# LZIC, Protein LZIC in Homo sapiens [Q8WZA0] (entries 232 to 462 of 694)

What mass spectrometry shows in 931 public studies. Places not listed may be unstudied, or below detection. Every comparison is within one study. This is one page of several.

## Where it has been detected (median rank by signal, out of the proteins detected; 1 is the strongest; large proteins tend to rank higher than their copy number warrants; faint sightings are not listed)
- melanoma; rank 2500 of 7300 (3 studies, 1200 to 2500)
- HFFF-TERT fibroblasts (Homo sapiens with Vaccinia virus); rank 2400 of 6900 (2 studies, 2000 to 2800)
- HUVEC; rank 2500 of 7500 (4 studies, 1300 to 3000)
- SW1463 cells; rank 2700 of 8600 (1 study)
- hTERT RPE-1 cells; rank 2600 of 7800 (2 studies, 2500 to 2600)
- regulatory T cells; rank 1600 of 3100 (1 study)
- coronary artery smooth muscle cells; rank 1700 of 3600 (2 studies, 1400 to 2100)
- iPSC-derived neuronal cells; rank 2500 of 7600 (1 study)
- Capan-2 cells; rank 1400 of 2400 (3 studies, 1400 to 1500)
- HEL92.1.7 cells; rank 2200 of 5800 (1 study)
- NCI-H1650 cells; rank 1700 of 3300 (1 study)
- hippocampus; rank 2000 of 4700 (2 studies, 1800 to 2200)
- myocardium; rank 2300 of 6000 (1 study)
- cultured adipocytes; rank 2300 of 6000 (1 study)
- tumor interstitial fluid; rank 1400 of 2200 (1 study)
- KG-1a cells; rank 2300 of 6000 (1 study)
- HMEC-1 cells; rank 1700 of 3300 (1 study)
- CFPAC-1 cells; rank 1300 of 2100 (1 study)
- lung tumor; rank 2300 of 5900 (2 studies, 1400 to 3100)
- white matter; rank 2100 of 5200 (2 studies, 1500 to 2800)
- HAP1 cells; rank 2500 of 7000 (9 studies, middle half 2000 to 2500)
- LS180 cells; rank 3100 of 11000 (1 study)
- Calu-3 cells; rank 2600 of 7400 (2 studies, 2200 to 2900)
- HUVEC-CS cells; rank 2300 of 5900 (1 study)
- PC-3 cells; rank 2400 of 6600 (8 studies, middle half 1900 to 2800)
- SK-MEL-147 cells; rank 2700 of 8000 (1 study)
- Hs 766T cells; rank 1500 of 2400 (2 studies, 1200 to 1700)
- glioblastoma stem cells; rank 1700 of 3400 (1 study)
- Purkinje cells; rank 1700 of 3400 (1 study)
- NB1 cells; rank 2700 of 8300 (2 studies, 1800 to 3700)
- iPSC-derived macrophages; rank 2200 of 5300 (3 studies, 1700 to 4300)
- SUP-T1 cells; rank 1600 of 2700 (2 studies, 1500 to 1600)
- EGI-1 cells; rank 2300 of 5800 (1 study)
- WaGa cells (Homo sapiens with Merkel cell polyomavirus); rank 1900 of 4000 (1 study)
- HL-60 cells; rank 2200 of 5500 (4 studies, 1200 to 3300)
- pancreatic cancer cells; rank 2500 of 7000 (2 studies, 1200 to 3800)
- myoblasts; rank 1800 of 3400 (1 study)
- amnion; rank 1400 of 2100 (1 study)
- THP-1 macrophages; rank 2200 of 5200 (8 studies, middle half 2000 to 2700)
- skull bone marrow; rank 2000 of 4300 (1 study)
- MOLT-16 cells; rank 1800 of 3400 (1 study)
- ALL-SIL cells; rank 1700 of 3300 (1 study)
- Kasumi-1 cells; rank 2000 of 4500 (3 studies, 1000 to 3200)
- CD3+ T cells; rank 1700 of 3100 (1 study)
- CD4+ T cells; rank 2700 of 7700 (3 studies, 1400 to 4800)
- MDA-MB-231 cells; rank 2300 of 5600 (22 studies, middle half 1900 to 2700)
- CA1 region of hippocampus; rank 2200 of 5300 (1 study)
- induced regulatory T cells; rank 1800 of 3500 (1 study)
- uterine fluid; rank 1500 of 2400 (1 study)
- jejunal enteroids; rank 2500 of 6700 (1 study)
- CD34+ hematopoietic stem/progenitor cells; rank 2600 of 7000 (1 study)
- A549 cells; rank 2600 of 7300 (18 studies, middle half 2400 to 3100)
- Mono-Mac-6 cells; rank 2400 of 6000 (1 study)
- myoblasts (Homo sapiens with Zika virus); rank 1800 of 3300 (1 study)
- Calu-3 cells (Homo sapiens with Severe acute respiratory syndrome coronavirus 2); rank 2700 of 7400 (3 studies, 2300 to 3500)
- H460 cells; rank 2500 of 6500 (1 study)
- femoral artery; rank 1900 of 3600 (1 study)
- JeKo-1 cells; rank 2300 of 5500 (1 study)
- Caco-2 cells; rank 2400 of 6000 (4 studies, 1900 to 2800)
- HEK293 cells; rank 2600 of 7000 (33 studies, middle half 2300 to 2900)
- LM3 cells; rank 2300 of 5300 (1 study)
- MM.1S cells; rank 2400 of 5900 (7 studies, 1800 to 3100)
- colon; rank 2100 of 4600 (4 studies, 1500 to 2800)
- gingival crevicular fluid (Homo sapiens with microbial community); rank 1600 of 2500 (1 study)
- trophoblast stem cells; rank 2300 of 5200 (2 studies, 2200 to 2300)
- HaCaT cells; rank 2900 of 8400 (3 studies, 2000 to 2900)
- intestinal epithelial cell monolayers; rank 2300 of 5500 (1 study)
- mesenchymal stem cells; rank 2600 of 6900 (2 studies, 1600 to 3600)
- dorsolateral prefrontal cortex; rank 1700 of 2800 (1 study)
- SK-OV-3 cells; rank 1800 of 3400 (4 studies, 690 to 3000)
- 22Rv1 cells; rank 2400 of 5600 (6 studies, 830 to 3400)
- synovial membrane; rank 2600 of 7000 (1 study)
- A375 cells; rank 2500 of 6000 (12 studies, middle half 2000 to 2700)
- MCF10A cells; rank 2700 of 7200 (5 studies, 2400 to 3100)
- glioblastoma tumor; rank 1800 of 3100 (1 study)
- liver metastasis; rank 2700 of 7000 (1 study)
- brain microvascular endothelial cells; rank 2200 of 4900 (5 studies, 1900 to 3000)
- premotor cortex; rank 1900 of 3700 (1 study)
- articular chondrocytes; rank 2700 of 7200 (1 study)
- HMC3 cells; rank 2900 of 8100 (2 studies, 2400 to 3300)
- SW480 cells; rank 2800 of 7400 (6 studies, 2500 to 4800)
- pancreas; rank 2500 of 6200 (3 studies, 2000 to 3200)
- colon mucosa; rank 2000 of 3700 (4 studies, 1700 to 2400)
- stratum corneum; rank 1900 of 3500 (1 study)
- left atrium; rank 2400 of 5300 (1 study)
- THP-1 cells; rank 2500 of 6000 (11 studies, middle half 2300 to 3200)
- LN-18 cells; rank 1500 of 2300 (1 study)
- chronic lymphocytic leukemia cells; rank 2100 of 4000 (2 studies, 1900 to 2200)
- frontal cortex; rank 2100 of 4100 (3 studies, 1600 to 3300)
- OKF6/TERT1 cells; rank 2100 of 4100 (1 study)
- iPSC-derived neurons; rank 2700 of 6900 (5 studies, 2000 to 4000)
- PEER cells; rank 1900 of 3400 (1 study)
- N/TERT keratinocytes; rank 2200 of 4700 (1 study)
- umbilical cord blood; rank 1500 of 2200 (1 study)
- ARPE-19 cells; rank 2600 of 6600 (2 studies, 2000 to 3300)
- right atrium; rank 2400 of 5200 (2 studies, 2200 to 2500)
- cultured breast cell line; rank 2700 of 6900 (1 study)
- UT-7 cells; rank 2500 of 5900 (1 study)
- neural stem cells; rank 3000 of 8400 (2 studies, 2200 to 3800)
- AML cells; rank 2500 of 5800 (4 studies, 2200 to 3800)
- ReN-derived astrocytes; rank 1600 of 2300 (1 study)
- KBM-7 cells; rank 2900 of 7500 (1 study)
- liver spheroids; rank 2500 of 5900 (1 study)
- Huh7 cells (Homo sapiens with MERS coronavirus); rank 2700 of 6900 (1 study)
- HMy2.C1R cells; rank 2900 of 7700 (1 study)
- RPE1 cells; rank 2200 of 4600 (3 studies, 2100 to 3400)
- enteroids; rank 2600 of 6300 (1 study)
- prostate; rank 1700 of 2500 (3 studies, 1300 to 4400)
- peripheral blood leukocytes; rank 2100 of 4100 (1 study)
- MIA PaCa-2 cells; rank 2500 of 5600 (10 studies, middle half 2300 to 2800)
- Ramos cells; rank 2500 of 5500 (4 studies, 2000 to 2800)
- cancer cell lines; rank 2800 of 6900 (2 studies, 1600 to 4000)
- adipose tissue mast cells; rank 1800 of 3000 (1 study)
- acute myeloid leukemia cells; rank 2200 of 4300 (1 study)
- OMM2.5 cells; rank 2000 of 3400 (1 study)
- A549 cells (Homo sapiens with Influenza A virus); rank 2800 of 7100 (4 studies, 2500 to 3600)
- cultured cancer cells; rank 3100 of 8300 (1 study)
- intestinal organoid monolayers (Homo sapiens with microbial community); rank 2700 of 6300 (1 study)
- HPNE cells; rank 2400 of 4900 (1 study)
- differentiated neural progenitor cells; rank 2600 of 5900 (1 study)
- patient-derived glioblastoma cells; rank 2200 of 4100 (1 study)
- CD8+ T cells; rank 1800 of 2800 (2 studies, 1500 to 2000)
- MDA-MB-231-LM2 cells; rank 2500 of 5600 (1 study)
- iPSC-derived astrocytes; rank 2800 of 6800 (3 studies, 2600 to 4400)
- RKO cells; rank 2900 of 7300 (3 studies, 2300 to 2900)
- hepatocytes; rank 2300 of 4500 (5 studies, 1400 to 3400)
- SU-DIPGXIII cells; rank 1700 of 2600 (1 study)
- PeTa cells; rank 2100 of 3700 (1 study)
- rectal cancer; rank 2200 of 4000 (1 study)
- MEG-01 cells; rank 2900 of 7300 (2 studies, 1600 to 4200)
- T47D cells; rank 2100 of 3800 (7 studies, 830 to 2600)
- circulating osteoprogenitor cells; rank 1800 of 2900 (1 study)
- HEK293A cells; rank 2300 of 4400 (1 study)
- stem cell-derived cerebral organoids; rank 2600 of 5600 (1 study)
- TT cells; rank 3100 of 8100 (1 study)
- T cells; rank 1900 of 3000 (3 studies, 1400 to 2100)
- KGN cells; rank 2200 of 4100 (3 studies, 1800 to 2500)
- umbilical vein endothelial cells; rank 2600 of 5600 (4 studies, 1900 to 3400)
- OE19 cells; rank 2000 of 3200 (1 study)
- GAMG cells; rank 2900 of 7000 (2 studies, 2600 to 3100)
- iPSC-derived myoblasts; rank 2600 of 5700 (1 study)
- keratinocytes; rank 2200 of 4200 (3 studies, 2200 to 2800)
- MOLM-13 cells; rank 2600 of 5800 (3 studies, 2300 to 3400)
- prostate tumor orthograft (Homo sapiens with Mus musculus); rank 1800 of 2700 (1 study)
- RS4;11 cells; rank 2600 of 5800 (1 study)
- BJ-5ta cells; rank 2800 of 6400 (1 study)
- temporal artery; rank 2300 of 4200 (1 study)
- A549 cells (Homo sapiens with Severe acute respiratory syndrome coronavirus 2); rank 2700 of 6000 (2 studies, 2000 to 3400)
- A375R cells; rank 2600 of 5600 (1 study)
- HPB-ALL cells; rank 2000 of 3200 (1 study)
- LM2 cells; rank 3000 of 7400 (1 study)
- VCaP cells; rank 2800 of 6300 (2 studies, 2500 to 3000)
- Huh7 cells (Homo sapiens with Severe acute respiratory syndrome coronavirus 2); rank 2700 of 5900 (2 studies, 1500 to 3900)
- SK-N-BE(2) cells (Homo sapiens with Human alphaherpesvirus 3); rank 2600 of 5600 (1 study)
- iPSC-derived cardiomyocytes; rank 2800 of 6200 (5 studies, 1400 to 4900)
- entorhinal cortex; rank 2400 of 4800 (1 study)
- pancreatic tumor epithelium; rank 2000 of 3200 (1 study)
- pericytes; rank 2800 of 6500 (1 study)
- MCF7 cells; rank 2800 of 6400 (19 studies, middle half 2300 to 3400)
- interventricular septum; rank 2600 of 5400 (1 study)
- activated CD4+ T cells; rank 2100 of 3400 (1 study)
- OCI cells; rank 1900 of 2900 (1 study)
- HCT116 cells; rank 2700 of 5900 (24 studies, middle half 2100 to 3000)
- SQ20B cells; rank 2000 of 3200 (1 study)
- OPM-2 cells; rank 3200 of 8100 (1 study)
- HEK293 Flp-In cells; rank 3300 of 8400 (1 study)
- HFFF-TERT fibroblasts (Homo sapiens with Human betaherpesvirus 5); rank 3200 of 7800 (1 study)
- liver; rank 2500 of 4900 (13 studies, middle half 2200 to 2900)
- bone marrow mesenchymal progenitor cells; rank 2100 of 3500 (1 study)
- urinary bladder; rank 2400 of 4600 (1 study)
- T-REx-293 cells; rank 3000 of 7100 (2 studies, 2400 to 3700)
- breast tumor; rank 2400 of 4500 (4 studies, 1600 to 2600)
- kidney cortex; rank 2800 of 6200 (1 study)
- SW620 cells; rank 3000 of 6800 (3 studies, 2800 to 4300)
- KG-1 cells; rank 2800 of 6000 (1 study)
- olfactory neuroepithelial cells; rank 2000 of 2900 (1 study)
- OVCAR-8 cells; rank 2900 of 6300 (2 studies)
- brain; rank 2500 of 4900 (4 studies, 1500 to 3600)
- pluripotent stem cell-derived neurons; rank 2300 of 4100 (1 study)
- embryonic stem cells; rank 3300 of 8100 (4 studies, 2700 to 4000)
- fibroblasts; rank 3000 of 6800 (5 studies, 1300 to 4100)
- tumor pericytes; rank 2700 of 5600 (1 study)
- pancreatic neuroendocrine neoplasm; rank 3000 of 7000 (1 study)
- LNCaP cells; rank 2900 of 6400 (4 studies, 1900 to 4600)
- DU145 cells; rank 2900 of 6200 (2 studies, 2200 to 3500)
- iPSC-derived microglia; rank 2900 of 6500 (3 studies, 1800 to 4000)
- thymus; rank 2000 of 3100 (1 study)
- NCI-H929 cells; rank 3400 of 8500 (1 study)
- skin mast cells; rank 2000 of 2900 (1 study)
- fibroblasts (Homo sapiens with Murine respirovirus); rank 3100 of 7300 (1 study)
- exocrine pancreas; rank 2800 of 5800 (2 studies)
- trophectoderm-like cells; rank 3400 of 8600 (1 study)
- NLF cells; rank 2200 of 3600 (1 study)
- Huh7 cells (Homo sapiens with SARS coronavirus); rank 3000 of 6500 (1 study)
- 293T cells (Homo sapiens with Severe acute respiratory syndrome coronavirus 2); rank 3200 of 7600 (1 study)
- THP-1 cells (Homo sapiens with Semliki Forest virus); rank 2600 of 4900 (1 study)
- H1792 cells; rank 2000 of 2900 (1 study)
- QH cells; rank 2200 of 3500 (1 study)
- paraganglioma; rank 2200 of 3500 (1 study)
- colon organoids; rank 3200 of 7500 (1 study)
- Merkel cell carcinoma xenograft tumor (Homo sapiens with Mus musculus); rank 3900 of 11000 (1 study)
- MM6 cells; rank 2900 of 5900 (1 study)
- KYSE-270 cells; rank 3400 of 8300 (1 study)
- MRC-5 cells; rank 2900 of 5900 (1 study)
- SIG-M5 cells; rank 2900 of 5800 (1 study)
- HaCaT cells (Homo sapiens with Human alphaherpesvirus 1); rank 2900 of 5800 (1 study)
- NB4 cells; rank 2600 of 4900 (2 studies, 2000 to 3300)
- SUM159PT cells; rank 2800 of 5600 (5 studies, 1800 to 3400)
- H4 neuroglioma cells; rank 2200 of 3500 (1 study)
- NCI-H2030 cells; rank 2800 of 5600 (2 studies, 2300 to 3400)
- ileum; rank 2200 of 3500 (1 study)
- KMS-34 cells; rank 2600 of 4700 (1 study)
- A549 cells (Homo sapiens with Influenza B virus); rank 2800 of 5300 (1 study)
- choroid plexus organoids; rank 3000 of 6300 (1 study)
- kidney tubular epithelial cells; rank 3600 of 9200 (1 study)
- MRC-5 cells (Homo sapiens with Simian adenovirus Y25 with Severe acute respiratory syndrome coronavirus 2); rank 2900 of 5900 (1 study)
- PL-21 cells; rank 2900 of 5700 (1 study)
- U251 cells; rank 2800 of 5400 (3 studies, 2300 to 4200)
- SNU-423 cells; rank 3100 of 6600 (1 study)
- GSC456 glioblastoma stem cells; rank 3200 of 7000 (1 study)
- A673 cells; rank 2900 of 5900 (2 studies, 2200 to 3600)
- 293T cells; rank 3300 of 7600 (1 study)
- endometrium; rank 2400 of 4000 (1 study)
- HK-2 cells (Homo sapiens with Severe acute respiratory syndrome coronavirus 2); rank 2500 of 4300 (1 study)
- macrophages; rank 2400 of 3900 (1 study)
- RERF-LC-KJ cells; rank 2200 of 3300 (1 study)
- MDA-MB-415 cells; rank 2400 of 4000 (1 study)
- HPAC cells; rank 3000 of 6100 (1 study)
- SCC61 cells; rank 2200 of 3300 (1 study)
- hippocampal graft (Homo sapiens with Mus musculus); rank 3400 of 7600 (1 study)
- colorectal adenoma; rank 2800 of 5200 (2 studies, 2600 to 3000)